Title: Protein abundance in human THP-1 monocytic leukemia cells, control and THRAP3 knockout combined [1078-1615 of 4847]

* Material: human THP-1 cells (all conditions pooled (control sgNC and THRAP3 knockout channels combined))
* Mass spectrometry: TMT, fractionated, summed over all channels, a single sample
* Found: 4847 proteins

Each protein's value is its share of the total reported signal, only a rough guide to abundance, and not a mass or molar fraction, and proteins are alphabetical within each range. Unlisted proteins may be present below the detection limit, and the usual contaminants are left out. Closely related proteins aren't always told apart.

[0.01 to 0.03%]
Gene name,Protein name
A0A140VJF4,Biliverdin reductase A
A0A140VK46,Proteasome subunit beta
A0A384MTQ5,Terpene cyclase/mutase family member
A0A384NL74,Epididymis secretory sperm binding protein
A0A384P5S9,Epididymis secretory sperm binding protein
A0A3R5W301,UBA2/WTIP fusion protein
A8K2X6,"cDNA FLJ77840, highly similar to Homo sapiens solute carrier family 43, member 3 (SLC43A3), mRNA"
A8K6Q4,"cDNA FLJ76888, highly similar to Homo sapiens RNA binding motif protein 6 (RBM6), mRNA"
AAAS,Aladin
AACS,Acetoacetyl-CoA synthetase
ABCF2,"ATP-binding cassette, sub-family F (GCN20), member 2"
ABRAXAS2,BRISC complex subunit Abraxas 2
ACSF3,Acyl-CoA synthetase family member 3
ADAM10,Disintegrin and metalloproteinase domain-containing protein 10
ADGRE5,Adhesion G protein-coupled receptor E5
ADRBK1,G protein-coupled receptor kinase
AGPAT3,1-acyl-sn-glycerol-3-phosphate acyltransferase gamma
AHSA1,Activator of 90 kDa heat shock protein ATPase homolog 1
AK2,"Adenylate kinase 2, mitochondrial"
AKAP8,A-kinase anchor protein 8
ALOX5AP,Arachidonate 5-lipoxygenase activating protein
ANAPC7,ANAPC7 protein
ANO6,Anoctamin
ANP32E,Acidic leucine-rich nuclear phosphoprotein 32 family member E
ARHGAP1,Rho GTPase-activating protein 1
ARHGAP4,ARHGAP4
ARID1B,AT-rich interactive domain-containing protein 1B
ARPC4,Actin-related protein 2/3 complex subunit 4
ASCC1,"Activating signal cointegrator 1 complex subunit 1, isoform CRA_a"
B2R636,Ubiquitin carboxyl-terminal hydrolase
B2R6S9,"cDNA, FLJ93097, highly similar to Homo sapiens low density lipoprotein receptor-related protein associated protein 1 (LRPAP1), mRNA"
B2R923,Hydroxysteroid dehydrogenase-like protein 2
B2R960,"cDNA, FLJ94230, highly similar to Homo sapiens thioredoxin-like 1 (TXNL1), mRNA"
B2R9T9,"cDNA, FLJ94551"
B2RAI2,"cDNA, FLJ94931, highly similar to Homo sapiens zinc finger protein 148 (pHZ-52) (ZNF148), mRNA"
B3KPQ9,DNA-binding protein SATB
B3KR70,"cDNA FLJ33764 fis, clone BRCOC2000360, highly similar to Vacuolar ATP synthase subunit S1"
B3KX16,"cDNA FLJ44469 fis, clone UTERU2026090, highly similar to Cartilage-associated protein"
B3KXL8,"cDNA FLJ45688 fis, clone FCBBF3021191, highly similar to Protein phosphatase 2C isoform gamma"
B4DF70,"cDNA FLJ60461, highly similar to Peroxiredoxin-2"
B4DNN4,Ribonucleoside-diphosphate reductase
B4DV16,"cDNA FLJ54503, highly similar to Acyl-coenzyme A thioesterase 1"
B4DZK8,"cDNA FLJ61192, highly similar to Erythrocyte band 7 integral membrane protein"
B7Z3J6,Non-lysosomal glucosylceramidase
BAZ2A,Bromodomain adjacent to zinc finger domain 2A
BCL2L13,Bcl-2-like protein 13
BDH1,"D-beta-hydroxybutyrate dehydrogenase, mitochondrial"
BPNT2,"Golgi-resident adenosine 3',5'-bisphosphate 3'-phosphatase"
BST1,ADP-ribosyl cyclase/cyclic ADP-ribose hydrolase 2
CACTIN,Splicing factor Cactin
CAPNS1,Calpain small subunit 1
CCDC171,Coiled-coil domain-containing protein 171
CCDC22,Coiled-coil domain-containing protein 22
CCDC88B,Coiled-coil domain-containing protein 88B
CCNL2,Cyclin-L2
CD209,CD209 antigen
CD74-Ntrk1,Tyrosine-protein kinase receptor
CDC42,Cell division control protein 42 homolog
CDKN2AIP,CDKN2A-interacting protein
CENPC,Centromere protein C
CENPF,Centromere protein F
CERS6,Ceramide synthase 6
CHD2,Chromodomain-helicase-DNA-binding protein 2
CHERP,Calcium homeostasis endoplasmic reticulum protein
CLTA,Clathrin light chain A
CORO1B,Coronin
CPNE8,Copine-8
CPSF2,Cleavage and polyadenylation specificity factor subunit 2
CREB1,cAMP responsive element binding protein 1
CSTF2T,Cleavage stimulation factor subunit 2 tau variant
CSTF3,Cleavage stimulation factor subunit 3
CTCF,CCCTC-binding factor
CTDP1,RNA polymerase II subunit A C-terminal domain phosphatase
CWC22,Pre-mRNA-splicing factor CWC22 homolog
CYRIB,CYFIP related Rac1 interactor B
DDX51,ATP-dependent RNA helicase
DDX54,ATP-dependent RNA helicase DDX54
DDX56,Probable ATP-dependent RNA helicase DDX56
DIDO1,Death-inducer obliterator 1
DNAJA3,"DnaJ homolog subfamily A member 3, mitochondrial"
DNAJB1,DNAJB1 protein
DNAJC5,DnaJ homolog subfamily C member 5
DNAJC8,DnaJ homolog subfamily C member 8
DNM2,Dynamin-2
DPF2,Double PHD fingers 2
DPM1,Dolichol-phosphate mannosyltransferase subunit 1
DYNC1I2,Cytoplasmic dynein 1 intermediate chain 2
EHMT2,Histone-lysine N-methyltransferase EHMT2
EIF3D,Eukaryotic translation initiation factor 3 subunit D
EIF3I,Eukaryotic translation initiation factor 3 subunit I
EIF6,Eukaryotic translation initiation factor 6
ERO1A,ERO1-like protein alpha
ETF1,Eukaryotic peptide chain release factor subunit 1
ETFDH,Electron transfer flavoprotein-ubiquinone oxidoreductase
EZH2,Histone-lysine N-methyltransferase EZH2
FAM120A,Constitutive coactivator of PPAR-gamma-like protein 1
FARSB,Phenylalanine--tRNA ligase beta subunit
FDFT1,Squalene synthase
FKBP5,Peptidyl-prolyl cis-trans isomerase FKBP5
FLAD1,FAD synthase
FLT3,Receptor-type tyrosine-protein kinase FLT3
FXR1,RNA-binding protein FXR1
GATD3B,"Putative glutamine amidotransferase-like class 1 domain-containing protein 3B, mitochondrial"
GATM,Glycine amidinotransferase
GLA,Alpha-galactosidase
GLB1,Beta-galactosidase
GNAI3,Guanine nucleotide-binding protein G(i) subunit alpha-3
GNL2,Nucleolar GTP-binding protein 2
GOLGA3,Golgin A3
GOLIM4,Golgi integral membrane protein 4
GRB2,GRB2 protein
GUSB,Beta-glucuronidase
H3BNC9,40S ribosomal protein S17
H6PD,GDH/6PGL endoplasmic bifunctional protein
hCG_18987,Epididymis secretory sperm binding protein
hCG_2004980,Isocitrate dehydrogenase
hCG_30204,Acetyl-CoA carboxylase 1
HEL-S-128m,Peroxiredoxin-6
HEL-S-297,Epididymis secretory protein Li 297
HEL-S-71,Epididymis secretory protein Li 71
HMGN5,High mobility group nucleosome-binding domain-containing protein 5
HMOX2,Heme oxygenase
ICAM3,Intercellular adhesion molecule 3
IDH3B,"Isocitrate dehydrogenase [NAD] subunit beta, mitochondrial"
INPP5D,"Phosphatidylinositol 3,4,5-trisphosphate 5-phosphatase 1"
INTS1,Integrator complex subunit 1
IPO7,Importin-7
ISG15,ISG15 ubiquitin like modifier
KDM3B,Lysine-specific demethylase 3B
KIFC1,Kinesin-like protein KIFC1
LACTB2,Endoribonuclease LACTB2
LAMTOR5,Ragulator complex protein LAMTOR5
LEMD2,LEM domain-containing protein 2
LEMD3,Inner nuclear membrane protein Man1
LIG3,DNA ligase 3
LIMA1,LIM domain and actin binding 1
LRMP,"Lymphoid-restricted membrane protein, isoform CRA_a"
LRRC8A,"Leucine rich repeat containing 8 family, member A, isoform CRA_a"
LRRC8C,Volume-regulated anion channel subunit LRRC8C
LSM8,U6 snRNA-associated Sm-like protein LSm8
MAT2A,S-adenosylmethionine synthase isoform type-2
MAX,MYC associated factor X
MCCC1,Methylcrotonoyl-CoA carboxylase 1 isoform 1
MESD,LRP chaperone MESD
METAP1,Methionine aminopeptidase 1
MFAP1,Microfibrillar-associated protein 1
MIA3,Transport and Golgi organization protein 1 homolog
MIF,Epididymis secretory sperm binding protein
MLKL,Mixed lineage kinase domain-like protein
MRPL13,Large ribosomal subunit protein uL13m
MRPL37,Large ribosomal subunit protein mL37
MRPL45,Mitochondrial ribosomal protein L45
MSH6,DNA mismatch repair protein
MUT,"Methylmalonyl-CoA mutase, mitochondrial"
MX2,Interferon-induced GTP-binding protein Mx2
MYOF,Myoferlin
N-PAC,Cytokine-like nuclear factor N-PAC
NAGA,Alpha-N-acetylgalactosaminidase
NCBP1,"Nuclear cap binding protein subunit 1, 80kDa, isoform CRA_a"
NDUFS2,"NADH dehydrogenase [ubiquinone] iron-sulfur protein 2, mitochondrial"
NEMF,Ribosome quality control complex subunit NEMF
NOL7,"Nucleolar protein 7, 27kDa, isoform CRA_a"
NUP153,"Nucleoporin 153kDa, isoform CRA_a"
NUP188,Nucleoporin NUP188
OCIAD1,OCIA domain-containing protein 1
OLA1,Obg-like ATPase 1
OSBP,Oxysterol-binding protein 1
OTULINL,Inactive ubiquitin thioesterase OTULINL
PAM16,Coronin
PBXIP1,Pre-B-cell leukemia transcription factor-interacting protein 1
PCM1,PCM1 protein
PDHX,"Pyruvate dehydrogenase protein X component, mitochondrial"
PDXK,Pyridoxal kinase
PEBP1,Phosphatidylethanolamine-binding protein 1
PGRMC1,PGRMC1 protein
PHF3,PHD finger protein 3
PHF6,PHD finger protein 6
PI4KA,Phosphatidylinositol 4-kinase alpha
PLAA,Phospholipase A-2-activating protein
PLD4,5'-3' exonuclease PLD4
POLD1,DNA polymerase
POLDIP3,Polymerase delta-interacting protein 3
PPIH,Peptidyl-prolyl cis-trans isomerase
PPOX,Protoporphyrinogen oxidase
PPP4R3A,Serine/threonine-protein phosphatase 4 regulatory subunit 3A
PRPS2,Ribose-phosphate pyrophosphokinase 2
PRRC2C,Protein PRRC2C
PRTN3,Myeloblastin
PSAT1,Phosphoserine aminotransferase
PSMA2,Proteasome subunit alpha type-2
PSMD11,26S proteasome non-ATPase regulatory subunit 11
PSMD13,26S proteasome non-ATPase regulatory subunit 13
PSMD7,26S proteasome non-ATPase regulatory subunit 7
PTBP3,Polypyrimidine tract-binding protein 3
PTCD3,Small ribosomal subunit protein mS39
PTGES3,Prostaglandin E synthase 3
PTPRJ,protein-tyrosine-phosphatase
PUM3,Pumilio homolog 3
PWP2,Periodic tryptophan protein 2 homolog
PYGB,"Glycogen phosphorylase, brain form"
Q59EF6,Calpain-2 catalytic subunit
Q59GX2,"Solute carrier family 2, facilitated glucose transporter member 1"
Q5U043,S-(hydroxymethyl)glutathione dehydrogenase
Q5U0A0,Proteasome subunit alpha type
RAB18,Ras-related protein Rab-18
RAB35,Ras-related protein Rab-35
RAB6A,RAB6A protein
RAC2,"Ras-related C3 botulinum toxin substrate 2 (Rho family, small GTP binding protein Rac2), isoform CRA_a"
RAD23B,UV excision repair protein RAD23 homolog B
RAE1,mRNA export factor RAE1
RALB,"V-ral simian leukemia viral oncogene homolog B (Ras related GTP binding protein), isoform CRA_a"
RANBP3,RAN binding protein 3
RANBP5,"RAN binding protein 5, isoform CRA_d"
RARS1,"Arginine--tRNA ligase, cytoplasmic"
RBM26,RNA-binding protein 26
RBM28,RNA binding motif protein 28 isoform 1
REPS1,RalBP1-associated Eps domain-containing protein 1
RET,RET tyrosine kinase receptor
RHEB,Ras homolog enriched in brain
RHOT2,Mitochondrial Rho GTPase 2
RP2,Protein XRP2
RPL30,60S ribosomal protein L30
RPRD2,Regulation of nuclear pre-mRNA domain-containing protein 2
RPS27,Small ribosomal subunit protein eS27
SAE1,"SUMO-1 activating enzyme subunit 1, isoform CRA_b"
SAMD9L,Sterile alpha motif domain-containing protein 9-like
SCAMP3,Secretory carrier-associated membrane protein 3
SCARB2,Scavenger receptor class B member 2
SDCBP,"Syndecan binding protein (Syntenin), isoform CRA_c"
SDHB,"Succinate dehydrogenase [ubiquinone] iron-sulfur subunit, mitochondrial"
SEC62,Translocation protein SEC62
SEPTIN11,Septin
SF3A2,SF3A2 protein
SFRS15,"Splicing factor, arginine/serine-rich 15"
SFRS4,"Splicing factor, arginine/serine-rich 4, isoform CRA_b"
SLC1A4,Neutral amino acid transporter A
SLC25A11,Mitochondrial 2-oxoglutarate/malate carrier protein
SLC35B2,Adenosine 3'-phospho 5'-phosphosulfate transporter 1
SLC38A10,Solute carrier family 38 member 10
SLC43A1,"Solute carrier family 43, member 1, isoform CRA_b"
SLU7,Pre-mRNA-splicing factor SLU7
SMAP2,Stromal membrane-associated protein 2
SNRPB2,U2 small nuclear ribonucleoprotein B''
SNRPE,Small nuclear ribonucleoprotein E
SNRPF,Small nuclear ribonucleoprotein F
SNRPG,Small nuclear ribonucleoprotein G
SNX2,Sorting nexin-2
SNX3,Sorting nexin-3
SPCS1,Signal peptidase complex subunit 1
SRSF11,Serine and arginine rich splicing factor 11
SSR1,Translocon-associated protein subunit alpha
STAT3,Signal transducer and activator of transcription 3
STIM1,Stromal interaction molecule 1
STX4,Syntaxin-4
STXBP3,Syntaxin-binding protein 3
SURF4,Surfeit locus protein 4
SUZ12,Polycomb protein SUZ12
SYNE3,Nesprin-3
SYNGR2,Synaptogyrin
TBCB,Tubulin folding cofactor B
TCEB1,Elongin-C
THOC6,THO complex subunit 6
TIA1,TIA1 cytotoxic granule associated RNA binding protein
TM9SF3,Transmembrane 9 superfamily member
TM9SF4,Transmembrane 9 superfamily member
TMCO1,Calcium load-activated calcium channel
TRIM33,"Tripartite motif-containing 33, isoform CRA_a"
TRIM56,E3 ubiquitin-protein ligase TRIM56
TXLNA,Alpha-taxilin
TXNDC5,protein disulfide-isomerase
UHRF2,E3 ubiquitin-protein ligase UHRF2
URB1,Nucleolar pre-ribosomal-associated protein 1
USP14,Ubiquitin carboxyl-terminal hydrolase 14
USP47,Ubiquitin carboxyl-terminal hydrolase 47
UTP20,Small subunit processome component 20 homolog
VIRMA,Protein virilizer homolog
WDFY1,"WD repeat and FYVE domain containing 1, isoform CRA_a"
WDR3,WD repeat-containing protein 3
WDR82,WD repeat-containing protein 82
WTAP,Pre-mRNA-splicing regulator WTAP
XPO7,Exportin 7
YWHAH,"Tyrosine 3-monooxygenase/tryptophan 5-monooxygenase activation protein, eta polypeptide, isoform CRA_b"
ZC3H18,Zinc finger CCCH domain-containing protein 18
ZMYM3,Zinc finger MYM-type protein 3
ZMYM4,Zinc finger MYM-type protein 4
ZNF292,Zinc finger protein 292

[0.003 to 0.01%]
Gene or accession,Description
A0A140VJI7,Testicular tissue protein Li 61
A0A1U9XBC3,Mediator of DNA damage checkpoint protein 1
A0A7G6J4N4,Ubiquitin carboxyl-terminal hydrolase
A8K1E9,Mitochondrial-processing peptidase subunit beta
A8K2H4,Cathepsin B
A8K3S3,Kinesin-like protein
A8K586,AP-3 complex subunit beta
A8K5M4,non-specific serine/threonine protein kinase
A8K6V6,N-acetylglucosamine-6-sulfatase
A8K916,AP complex subunit beta
A8KAH1,Phosphatidylserine synthase
A8KAM9,Peptidyl-prolyl cis-trans isomerase E
ABCF1,ABC50 protein
ACADS,"Acyl-Coenzyme A dehydrogenase, C-2 to C-3 short chain"
ADPGK,ADP-dependent glucokinase
ADSS,Adenylosuccinate synthetase isozyme 2
AGK,"Acylglycerol kinase, mitochondrial"
AHNAK2,Protein AHNAK2
AKAP8L,A-kinase anchoring protein 8 like
ALDH1B1,"Aldehyde dehydrogenase X, mitochondrial"
APLP2,Amyloid beta precursor like protein 2
ASPH,Aspartyl/asparaginyl beta-hydroxylase
ASS,Argininosuccinate synthase
ATP2A3,Sarcoplasmic/endoplasmic reticulum calcium ATPase 3
ATP6V0A2,V-type proton ATPase 116 kDa subunit a 2
AUP1,Lipid droplet-regulating VLDL assembly factor AUP1
B2R7G6,histidine--tRNA ligase
B2R8F3,"cDNA, FLJ93871, highly similar to Homo sapiens melanoma antigen, family B, 2 (MAGEB2), mRNA"
B2R8G6,peptidylprolyl isomerase
B2RDD7,Protein arginine N-methyltransferase 5
B3KNH5,"cDNA FLJ14622 fis, clone NT2RP2000147, highly similar to Adaptor-related protein complex 1 mu-1 subunit"
B3KXW5,AP-1 complex subunit gamma
B4DDG3,Cleavage stimulation factor 50 kDa subunit
B4DDK9,"Alpha-1,6-mannosyl-glycoprotein 2-beta-N-acetylglucosaminyltransferase"
B4DGM5,"cDNA FLJ53983, highly similar to IWS1 homolog"
B4DJQ8,Dipeptidyl peptidase 1
B4DMD3,"cDNA FLJ58174, highly similar to WW domain-binding protein 11"
B4DMM7,"cDNA FLJ59722, highly similar to Retinoblastoma-binding protein 5"
B4DSV8,"cDNA FLJ54146, highly similar to Growth hormone-inducible transmembrane protein"
B4DVV7,"Methionine--tRNA ligase, mitochondrial"
B4DXW2,"cDNA FLJ60947, highly similar to Coiled-coil domain-containing protein 9"
B7Z3R7,"cDNA FLJ55466, highly similar to G-rich sequence factor 1"
B7Z705,Chitinase domain-containing protein 1
BAG2,BAG family molecular chaperone regulator 2
BPTF,Bromodomain PHD finger transcription factor
BZW2,eIF5-mimic protein 1
C14orf150,WD repeat-containing protein 89
CARD9,"Caspase recruitment domain family, member 9, isoform CRA_b"
CARS1,cysteine--tRNA ligase
CBX1,Chromobox protein homolog 1
CDC20,Cell division cycle protein 20 homolog
CERS2,Ceramide synthase 2
CGAS,Cyclic GMP-AMP synthase
CLASP2,Cytoplasmic linker associated protein 2
CLPB,Mitochondrial disaggregase
CLPTM1,Putative lipid scramblase CLPTM1
CLTB,Clathrin light chain
CNN2,Calponin
CNOT1,CCR4-NOT transcription complex subunit 1
CPD,Carboxypeptidase D
CPNE3,Copine-3
CUL4A,Cullin-4A
CYB5R1,NADH-cytochrome b5 reductase 1
CYBC1,Essential for reactive oxygen species protein
CYFIP1,Cytoplasmic FMR1 interacting protein 1 isoform A
DAD1,Dolichyl-diphosphooligosaccharide--protein glycosyltransferase subunit DAD1
DARS2,"Aspartate--tRNA ligase, mitochondrial"
DAZAP1/MEF2D,DAZAP1/MEF2D fusion protein
DBT,"Lipoamide acyltransferase component of branched-chain alpha-keto acid dehydrogenase complex, mitochondrial"
DCXR,Dicarbonyl and L-xylulose reductase
DDX10,Probable ATP-dependent RNA helicase DDX10
DDX39A,ATP-dependent RNA helicase DDX39A
DDX3X,ATP-dependent RNA helicase DDX3X
DDX52,Probable ATP-dependent RNA helicase DDX52
DHRS7B,Dehydrogenase/reductase 7B
DHX36,ATP-dependent DNA/RNA helicase DHX36
DKFZp686C0249,Oxysterol-binding protein
DNAJB12,DnaJ homolog subfamily B member 12
DPYSL2,Dihydropyrimidinase-related protein 2
E5KT65,DNA-directed RNA polymerase II subunit E
E9KL30,Proteasome subunit beta
EBP,Emopamil binding protein
EHD4,"EH-domain containing 4, isoform CRA_a"
EHHADH,Peroxisomal bifunctional enzyme
EIF3L,Eukaryotic translation initiation factor 3 subunit L
EIF4B,Eukaryotic translation initiation factor 4B
EIF5,Eukaryotic translation initiation factor 5
ELMO1,Engulfment and cell motility protein 1
EP400,E1A-binding protein p400
EXOC7,Exocyst complex component 7
F5H5P2,2-oxoisovalerate dehydrogenase subunit alpha
FAF2,FAS-associated factor 2
FAM107B,Family with sequence similarity 107 member B
FARSLA,Phenylalanine--tRNA ligase alpha subunit
FBXO38,F-box only protein 38
FOXK1,Forkhead box protein K1
GBF1,Golgi-specific brefeldin A-resistance guanine nucleotide exchange factor 1
GFPT1,Glutamine--fructose-6-phosphate aminotransferase [isomerizing] 1
GMFG,Glia maturation factor gamma
GRN,Progranulin
GRWD1,Glutamate-rich WD repeat-containing protein 1
GTF3C3,General transcription factor IIIC subunit 3
HACD2,Very-long-chain (3R)-3-hydroxyacyl-CoA dehydratase 2
HACD3,Very-long-chain (3R)-3-hydroxyacyl-CoA dehydratase 3
hCG_2010666,Glutathione hydrolase
HEL-75,Glutathione reductase
HEL-S-2,Epididymis secretory protein Li 2
HINT3,Adenosine 5'-monophosphoramidase HINT3
HLA-DRA,"HLA class II histocompatibility antigen, DR alpha chain"
HMGN3,High mobility group nucleosome-binding domain-containing protein 3
HSPA14,Heat shock 70 kDa protein 14
I6TRR8,SND1-BRAF fusion
INTS13,Integrator complex subunit 13
KAI1,Tetraspanin
KIF4A,Chromosome-associated kinesin KIF4A
LAMTOR2,Ragulator complex protein LAMTOR2
LAS1L,Ribosomal biogenesis protein LAS1L
LASP1,LIM and SH3 domain protein 1
LGP1,"Homolog of mouse LGP1, isoform CRA_a"
M0QZK8,gamma-glutamylcyclotransferase
MARCKS,Myristoylated alanine-rich C-kinase substrate
MEFV,"MEFV innate immuity regulator, pyrin"
MFN2,Mitofusin 2
MORF4L1,Mortality factor 4 like 1
MRC2,C-type mannose receptor 2
MRPL24,Large ribosomal subunit protein uL24m
MRPL38,Large ribosomal subunit protein mL38
MRPL39,Large ribosomal subunit protein mL39
MRPS22,Mitochondrial ribosomal protein S22
MTF2,Metal-response element-binding transcription factor 2
MYEF2,Myelin expression factor 2
MYO1C,Unconventional myosin-Ic
Myo6-008,Unconventional myosin-VI
MYO9B,Myosin IXB
NADK2,"NAD kinase 2, mitochondrial"
NAPA,Alpha-soluble NSF attachment protein
NAPRT,Nicotinate phosphoribosyltransferase
NBAS,NBAS subunit of NRZ tethering complex
NBN,Nibrin
NDUFA10,"NADH dehydrogenase [ubiquinone] 1 alpha subcomplex subunit 10, mitochondrial"
NDUFS3,"NADH dehydrogenase [ubiquinone] iron-sulfur protein 3, mitochondrial"
NDUFS4,"NADH dehydrogenase [ubiquinone] iron-sulfur protein 4, mitochondrial"
NDUFS7,"NADH dehydrogenase [ubiquinone] iron-sulfur protein 7, mitochondrial"
NDUFS8,"NADH dehydrogenase [ubiquinone] iron-sulfur protein 8, mitochondrial"
NFATC2,Nuclear factor of activated T-cells c2 isoform IA-IIS-deltaXa
NGDN,Neuroguidin
NIFK,MKI67 FHA domain-interacting nucleolar phosphoprotein
NIPSNAP3A,Protein NipSnap homolog 3A
NMT1,Glycylpeptide N-tetradecanoyltransferase
NOL6,Nucleolar protein 6
NPTN,Neuroplastin
NSD2,Histone-lysine N-methyltransferase NSD2
NSD3,Histone-lysine N-methyltransferase NSD3
NUP85,Nuclear pore complex protein Nup85
NVL,Nuclear valosin-containing protein-like
OAT,"Ornithine aminotransferase, mitochondrial"
OGT,UDP-N-acetylglucosamine--peptide N-acetylglucosaminyltransferase 110 kDa subunit
OS9,Endoplasmic reticulum lectin
PARP14,Protein mono-ADP-ribosyltransferase PARP14
PAXX,Protein PAXX
PCYOX1L,Prenylcysteine oxidase 1-like
PDAP1,28 kDa heat- and acid-stable phosphoprotein
PDE12,Phosphodiesterase 12
PDIA5,Protein disulfide-isomerase A5
PIEZO1,Piezo-type mechanosensitive ion channel component 1
PIGU,GPI-anchor transamidase component PIGU
PKN1,Serine/threonine-protein kinase N1
PNKP,Bifunctional polynucleotide phosphatase/kinase
POLDIP2,Polymerase delta-interacting protein 2
PPAN-P2RY11,HCG2039996
PREX1,PREX1
PRKACA,cAMP-dependent protein kinase
PRKCA,Protein kinase C alpha type
PSMC6,"Proteasome 26S subunit, ATPase 6"
PSMD14,26S proteasome non-ATPase regulatory subunit 14
PSMD8,26S proteasome non-ATPase regulatory subunit 8
PTPN9,PTPN9 protein
PURB,Transcriptional regulator protein Pur-beta
Q8TBT6,"Cytochrome c1, heme protein, mitochondrial"
Q9BTT5,"Similar to NADH dehydrogenase (Ubiquinone) 1 alpha subcomplex, 9 (39kD)"
RAB11FIP1,Rab11 family-interacting protein 1
RAB3GAP2,RAB3 GTPase activating non-catalytic protein subunit 2
RAB8B,Ras-related protein Rab-8B
RBM12,RNA-binding protein 12
RBM27,RNA-binding protein 27
RBM5,"RNA binding motif protein 5, isoform CRA_a"
RBM7,RNA binding motif protein 7
RBPJ,Recombining binding protein suppressor of hairless
RCOR3,REST corepressor 3
RFC2,Replication factor C subunit 2
ROCK1,Rho-associated protein kinase
RPA2,Replication protein A 32 kDa subunit
RPF2,Ribosome production factor 2 homolog
RPL14,60S ribosomal protein L14
RPL19,Ribosomal protein L19
RPL36A,Ribosomal protein L36a
RRP9,U3 small nucleolar RNA-interacting protein 2
RRS1,Ribosome biogenesis regulatory protein homolog
SCAMP2,Secretory carrier-associated membrane protein 2
SCAMP4,Secretory carrier-associated membrane protein 4
SCO2,"Protein SCO2 homolog, mitochondrial"
SCPEP1,Retinoid-inducible serine carboxypeptidase
SCRIB,Scribble planar cell polarity protein
SEC13,Protein SEC13 homolog
SERPINB8,Serpin B8
SETD1A,Histone-lysine N-methyltransferase SETD1A
SF3B4,Splicing factor 3B subunit 4
SF3B5,Splicing factor 3B subunit 5
SFSWAP,"Splicing factor, suppressor of white-apricot homolog"
SKIC8,Superkiller complex protein 8
SLC22A18,Solute carrier family 22 member 18
SLC2A5,"Solute carrier family 2, facilitated glucose transporter member 5"
SLC39A14,Metal cation symporter ZIP14
SLC7A1,"Solute carrier family 7 (Cationic amino acid transporter, y+ system), member 1, isoform CRA_a"
SMARCB1,SWI/SNF-related matrix-associated actin-dependent regulator of chromatin subfamily B member 1
SNX5,Sorting nexin-5
SNX9,Sorting nexin
SRP54,Signal recognition particle subunit SRP54
SRP9,Signal recognition particle 9 kDa protein
STING1,Stimulator of interferon genes protein
STRAP,Serine-threonine kinase receptor-associated protein
STRBP,Spermatid perinuclear RNA-binding protein
SYVN1,E3 ubiquitin-protein ligase synoviolin
TBCE,Tubulin-specific chaperone E
TFG,Protein TFG
TGOLN2,Trans-Golgi network integral membrane protein 2
THOC3,THO complex subunit 3
THOC5,THO complex subunit 5
TLR2,Toll-like receptor 2
TMED5,Transmembrane emp24 domain-containing protein 5
TMEM205,Transmembrane protein 205
TMT1B,Thiol S-methyltransferase TMT1B
TUBA4A,Tubulin alpha-4A chain
UBA7,Ubiquitin-like modifier-activating enzyme 7
UBE1L2,"Ubiquitin-activating enzyme E1-like 2, isoform CRA_a"
UGDH,UDP-glucose 6-dehydrogenase
UTP18,U3 small nucleolar RNA-associated protein 18 homolog
UTRN,Utrophin
VAMP8,Vesicle-associated membrane protein 8
VASP,Vasodilator-stimulated phosphoprotein isoform 2
VPS13C,Intermembrane lipid transfer protein VPS13C
VPS18,Vacuolar protein sorting-associated protein 18 homolog
VPS45,Vacuolar protein sorting 45 homolog
WBSCR1,Eukaryotic translation initiation factor 4H
WDR33,pre-mRNA 3' end processing protein WDR33
XPNPEP1,Xaa-Pro aminopeptidase 1
YARS2,"Tyrosine--tRNA ligase, mitochondrial"
YTHDC1,YTH domain-containing family protein
ZC3H14,Zinc finger CCCH domain-containing protein 14
ZCCHC9,"Zinc finger, CCHC domain containing 9, isoform CRA_a"
ZMYND8,Zinc finger MYND-type containing 8
ZYX,Zyxin